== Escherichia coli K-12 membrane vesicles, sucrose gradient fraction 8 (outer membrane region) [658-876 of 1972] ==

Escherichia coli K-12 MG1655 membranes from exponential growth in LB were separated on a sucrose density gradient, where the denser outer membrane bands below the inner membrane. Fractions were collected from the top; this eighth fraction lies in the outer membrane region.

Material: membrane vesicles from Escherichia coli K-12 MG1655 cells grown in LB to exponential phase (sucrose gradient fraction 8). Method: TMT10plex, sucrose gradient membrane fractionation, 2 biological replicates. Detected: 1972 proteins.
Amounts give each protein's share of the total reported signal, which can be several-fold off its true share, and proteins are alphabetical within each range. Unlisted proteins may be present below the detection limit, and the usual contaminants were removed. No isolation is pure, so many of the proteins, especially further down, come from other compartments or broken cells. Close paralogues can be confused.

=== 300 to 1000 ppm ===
apbE (FAD:protein FMN transferase) [P0AB85]; bepA (Beta-barrel assembly-enhancing protease) [P66948]; cbpA (Curved DNA-binding protein) [P36659]; cmoA (Carboxy-S-adenosyl-L-methionine synthase) [P76290]; corA (Magnesium transport protein CorA) [P0ABI4]; cysB (HTH-type transcriptional regulator CysB) [P0A9F3]; dppF (Dipeptide transport ATP-binding protein DppF) [P37313]; envZ (Sensor histidine kinase EnvZ) [P0AEJ4]; etk (Tyrosine-protein kinase etk) [P38134]; evgS (Sensor protein EvgS) [P30855]; fecB (Fe(3+) dicitrate-binding periplasmic protein FecB) [P15028]; frdC (Fumarate reductase subunit C) [P0A8Q0]; glrK (Sensor histidine kinase GlrK) [P52101]; gntT (High-affinity gluconate transporter) [P39835]; guaB (Inosine-5'-monophosphate dehydrogenase) [P0ADG7]; hemG (Protoporphyrinogen IX dehydrogenase [quinone]) [P0ACB4]; hflD (High frequency lysogenization protein HflD) [P25746]; hisG (ATP phosphoribosyltransferase) [P60757].
kup (Low affinity potassium transport system protein Kup) [P63183]; lapB (Lipopolysaccharide assembly protein B) [P0AB58]; lrp (Leucine-responsive regulatory protein) [P0ACJ0]; mscL (Large-conductance mechanosensitive channel) [P0A742]; nagD (Ribonucleotide monophosphatase NagD) [P0AF24]; nlpC (Probable endopeptidase NlpC) [P23898]; opgE (Phosphoethanolamine transferase OpgE) [P75785]; paeA (Polyamine export protein) [P0AE45]; pdeA (Probable cyclic di-GMP phosphodiesterase PdeA) [P23842]; pdeI (Probable cyclic di-GMP phosphodiesterase PdeI) [P75800]; pliG (Inhibitor of g-type lysozyme) [P76002]; prfB (Peptide chain release factor RF2) [P07012]; prs (Ribose-phosphate pyrophosphokinase) [P0A717]; psd (Phosphatidylserine decarboxylase proenzyme) [P0A8K1]; pykF (Pyruvate kinase I) [P0AD61]; radA (DNA repair protein RadA) [P24554]; rph (Truncated inactive ribonuclease PH) [P0CG19]; serB (Phosphoserine phosphatase) [P0AGB0].
slt (Soluble lytic murein transglycosylase) [P0AGC3]; spoT (Bifunctional (p)ppGpp synthase/hydrolase SpoT) [P0AG24]; tdcC (Threonine/serine transporter TdcC) [P0AAD8]; tmk (Thymidylate kinase) [P0A720]; waaP (Lipopolysaccharide core heptose(I) kinase WaaP) [P25741]; yfdH (Prophage bactoprenol glucosyl transferase homolog) [P77293]; yiaF (Uncharacterized protein YiaF) [P0ADK0]; yqeG (Inner membrane transport protein YqeG) [P63340]; zapD (Cell division protein ZapD) [P36680]; znuC (Zinc import ATP-binding protein ZnuC) [P0A9X1].

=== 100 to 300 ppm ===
acrD (Probable aminoglycoside efflux pump) [P24177]; acuI (Probable acrylyl-CoA reductase AcuI) [P26646]; aldA (Lactaldehyde dehydrogenase) [P25553]; aldB (Aldehyde dehydrogenase B) [P37685]; aroB (3-dehydroquinate synthase) [P07639]; artP (Arginine transport ATP-binding protein ArtP) [P0AAF6]; bcsG (Cellulose biosynthesis protein BcsG) [P37659]; btsR (Transcriptional regulatory protein BtsR) [P0AFT5]; btsS (Sensor histidine kinase BtsS) [P0AD14]; ccmH (Cytochrome c-type biogenesis protein CcmH) [P0ABM9]; cfa (Cyclopropane-fatty-acyl-phospholipid synthase) [P0A9H7]; cmk (Cytidylate kinase) [P0A6I0]; coaA (Pantothenate kinase) [P0A6I3]; coaBC (Coenzyme A biosynthesis bifunctional protein CoaBC) [P0ABQ0]; cpxA (Sensor histidine kinase CpxA) [P0AE82]; cpxR (Transcriptional regulatory protein CpxR) [P0AE88]; csrA (Carbon storage regulator) [P69913]; cstA (Peptide transporter CstA) [P15078]; cysS (Cysteine--tRNA ligase) [P21888]; dapD (2,3,4,5-tetrahydropyridine-2,6-dicarboxylate N-succinyltransferase) [P0A9D8]; dcuA (C4-dicarboxylate transporter DcuA) [P0ABN5]; dcuC (Anaerobic C4-dicarboxylate transporter DcuC) [P0ABP3]; dcuS (Sensor histidine kinase DcuS) [P0AEC8]; ddlA (D-alanine--D-alanine ligase A) [P0A6J8].
degS (Serine endoprotease DegS) [P0AEE3]; deoD (Purine nucleoside phosphorylase DeoD-type) [P0ABP8]; dgcQ (Probable diguanylate cyclase DgcQ) [P76330]; dsbD (Thiol:disulfide interchange protein DsbD) [P36655]; ecnA (Entericidin A) [P0ADB4]; efp (Elongation factor P) [P0A6N4]; eptB (Kdo(2)-lipid A phosphoethanolamine 7''-transferase) [P37661]; erfK (Probable L,D-transpeptidase ErfK/SrfK) [P39176]; fabH (Beta-ketoacyl-[acyl-carrier-protein] synthase III) [P0A6R0]; fadB (Fatty acid oxidation complex subunit alpha) [P21177]; fadI (3-ketoacyl-CoA thiolase FadI) [P76503]; fadR (Fatty acid metabolism regulator protein) [P0A8V6]; fhuE (Hydroxamate siderophore receptor FhuE) [P16869]; fkpA (FKBP-type peptidyl-prolyl cis-trans isomerase FkpA) [P45523]; flgH (Flagellar L-ring protein) [P0A6S0]; fliL (Flagellar protein FliL) [P0ABX8]; fliM (Flagellar motor switch protein FliM) [P06974]; focA (Formate channel FocA) [P0AC23]; frdB (Fumarate reductase iron-sulfur subunit) [P0AC47]; fre (NAD(P)H-flavin reductase) [P0AEN1]; ftsL (Cell division protein FtsL) [P0AEN4]; ftsQ (Cell division protein FtsQ) [P06136]; gfcD (Uncharacterized lipoprotein GfcD) [P75882]; gfcE (Putative polysaccharide export protein GfcE) [P0A932].
glgP (Glycogen phosphorylase) [P0AC86]; glmU (Bifunctional protein GlmU) [P0ACC7]; glnA (Glutamine synthetase) [P0A9C5]; glnP (Glutamine transport system permease protein GlnP) [P0AEQ6]; glnS (Glutamine--tRNA ligase) [P00962]; gltP (Proton/glutamate-aspartate symporter) [P21345]; gsiA (Glutathione import ATP-binding protein GsiA) [P75796]; hdeD (Protein HdeD) [P0AET5]; hemA (Glutamyl-tRNA reductase) [P0A6X1]; hemW (Heme chaperone HemW) [P52062]; hexR (HTH-type transcriptional regulator HexR) [P46118]; hns (DNA-binding protein H-NS) [P0ACF8]; holB (DNA polymerase III subunit delta') [P28631]; hprS (Sensor histidine kinase HprS) [P76339]; htpX (Protease HtpX) [P23894]; hybA (Hydrogenase-2 operon protein HybA) [P0AAJ8]; hybO (Hydrogenase-2 small chain) [P69741]; ispH (4-hydroxy-3-methylbut-2-enyl diphosphate reductase) [P62623]; ivy (Inhibitor of vertebrate lysozyme) [P0AD59]; kdgK (2-dehydro-3-deoxygluconokinase) [P37647]; kdpD (Sensor protein KdpD) [P21865]; kefC (Glutathione-regulated potassium-efflux system protein KefC) [P03819]; kgtP (Alpha-ketoglutarate permease) [P0AEX3]; lptF (Lipopolysaccharide export system permease protein LptF) [P0AF98].
lptM (LPS-assembly lipoprotein LptM) [P0ADN6]; lpxC (UDP-3-O-acyl-N-acetylglucosamine deacetylase) [P0A725]; lpxH (UDP-2,3-diacylglucosamine hydrolase) [P43341]; lpxL (Lipid A biosynthesis lauroyltransferase) [P0ACV0]; lpxM (Lipid A biosynthesis myristoyltransferase) [P24205]; malE (Maltose/maltodextrin-binding periplasmic protein) [P0AEX9]; malQ (4-alpha-glucanotransferase) [P15977]; map (Methionine aminopeptidase) [P0AE18]; mdlA (Multidrug resistance-like ATP-binding protein MdlA) [P77265]; metH (Methionine synthase) [P13009]; metN (Methionine import ATP-binding protein MetN) [P30750]; mlc (DNA-binding transcriptional repressor Mlc) [P50456]; mliC (Membrane-bound lysozyme inhibitor of C-type lysozyme) [P28224]; moaA (GTP 3',8-cyclase) [P30745]; modF (ABC transporter ATP-binding protein ModF) [P31060]; mraY (Phospho-N-acetylmuramoyl-pentapeptide-transferase) [P0A6W3]; murI (Glutamate racemase) [P22634]; murJ (Lipid II flippase MurJ) [P0AF16]; mutL (DNA mismatch repair protein MutL) [P23367]; nadC (Nicotinate-nucleotide pyrophosphorylase [carboxylating]) [P30011]; nlpA (Lipoprotein 28) [P04846]; nuoA (NADH-quinone oxidoreductase subunit A) [P0AFC3]; nuoH (NADH-quinone oxidoreductase subunit H) [P0AFD4]; panB (3-methyl-2-oxobutanoate hydroxymethyltransferase) [P31057].
panC (Pantothenate synthetase) [P31663]; pdeN (Probable cyclic di-GMP phosphodiesterase PdeN) [P76446]; perM (Putative permease PerM) [P0AFI9]; pheS (Phenylalanine--tRNA ligase alpha subunit) [P08312]; plsC (1-acyl-sn-glycerol-3-phosphate acyltransferase) [P26647]; poxB (Pyruvate dehydrogenase [ubiquinone]) [P07003]; ppx (Exopolyphosphatase) [P0AFL6]; proQ (RNA chaperone ProQ) [P45577]; proY (Proline-specific permease ProY) [P0AAE2]; purC (Phosphoribosylaminoimidazole-succinocarboxamide synthase) [P0A7D7]; qseC (Sensor protein QseC) [P40719]; queA (S-adenosylmethionine:tRNA ribosyltransferase-isomerase) [P0A7F9]; ratA (Ribosome association toxin RatA) [P0AGL5]; rfbD (dTDP-4-dehydrorhamnose reductase) [P37760]; rnc (Ribonuclease 3) [P0A7Y0]; rnpA (Ribonuclease P protein component) [P0A7Y8]; rob (Right origin-binding protein) [P0ACI0]; rpmF (Large ribosomal subunit protein bL32) [P0A7N4]; rpoN (RNA polymerase sigma-54 factor) [P24255]; rpsP (Small ribosomal subunit protein bS16) [P0A7T3]; rpsS (Small ribosomal subunit protein uS19) [P0A7U3]; rseB (Sigma-E factor regulatory protein RseB) [P0AFX9]; rsmG (Ribosomal RNA small subunit methyltransferase G) [P0A6U5]; rstA (Transcriptional regulatory protein RstA) [P52108].
ruvB (Holliday junction branch migration complex subunit RuvB) [P0A812]; sanA (Protein SanA) [P0AFY2]; sapC (Putrescine export system permease protein SapC) [P0AGH5]; sapF (Putrescine export system ATP-binding protein SapF) [P0AAH8]; sdhC (Succinate dehydrogenase cytochrome b556 subunit) [P69054]; selB (Selenocysteine-specific elongation factor) [P14081]; tcyP (L-cystine transporter TcyP) [P77529]; tdcG (L-serine dehydratase TdcG) [P42630]; tdh (L-threonine 3-dehydrogenase) [P07913]; tehB (Tellurite methyltransferase) [P25397]; thrP (Threonine/serine transporter ThrP) [P27837]; tolR (Tol-Pal system protein TolR) [P0ABV6]; treC (Trehalose-6-phosphate hydrolase) [P28904]; tsr (Methyl-accepting chemotaxis protein I) [P02942]; udk (Uridine kinase) [P0A8F4]; uidC (Membrane-associated protein UidC) [Q47706]; uvrD (DNA helicase II) [P03018]; wrbA (NAD(P)H dehydrogenase (quinone)) [P0A8G6]; xseA (Exodeoxyribonuclease 7 large subunit) [P04994]; yaeH (UPF0325 protein YaeH) [P62768]; yagU (Inner membrane protein YagU) [P0AAA1]; yajO (1-deoxyxylulose-5-phosphate synthase YajO) [P77735]; ybaK (Cys-tRNA(Pro)/Cys-tRNA(Cys) deacylase YbaK) [P0AAR3]; ybbO (Uncharacterized oxidoreductase YbbO) [P0AFP4].
ybhF (Probable multidrug ABC transporter ATP-binding protein YbhF) [P0A9U1]; ybhK (Putative gluconeogenesis factor) [P75767]; ybjS (Uncharacterized protein YbjS) [P75821]; ycaL (Metalloprotease YcaL) [P43674]; yceB (Uncharacterized lipoprotein YceB) [P0AB26]; ycfP (UPF0227 protein YcfP) [P0A8E1]; ychO (Uncharacterized protein YchO) [P39165]; yciO (Uncharacterized protein YciO) [P0AFR4]; ycjN (Putative ABC transporter periplasmic-binding protein YcjN) [P76042]; ydhJ (Uncharacterized protein YdhJ) [P76185]; yegH (UPF0053 protein YegH) [P76389]; yejF (Uncharacterized ABC transporter ATP-binding protein YejF) [P33916]; yejK (Nucleoid-associated protein YejK) [P33920]; yfaY (NMN amidohydrolase-like protein YfaY) [P77808]; yfjD (UPF0053 inner membrane protein YfjD) [P37908]; ygdI (Uncharacterized lipoprotein YgdI) [P65292]; yghG (Lipoprotein YghG) [Q46835]; ygiF (Inorganic triphosphatase) [P30871]; yhhM (Uncharacterized protein YhhM) [P37615]; yibQ (Uncharacterized protein YibQ) [P37691]; yidQ (Uncharacterized protein YidQ) [P0ADM4]; yiiQ (Uncharacterized protein YiiQ) [P32160]; yjcE (Uncharacterized Na(+)/H(+) exchanger YjcE) [P32703]; yjeI (Uncharacterized protein YjeI) [P0AF70].
ynhG (Probable L,D-transpeptidase YnhG) [P76193]; yojI (ABC transporter ATP-binding/permease protein YojI) [P33941]; yqhA (UPF0114 protein YqhA) [P67244]; zipA (Cell division protein ZipA) [P77173]; zntB (Zinc transport protein ZntB) [P64423].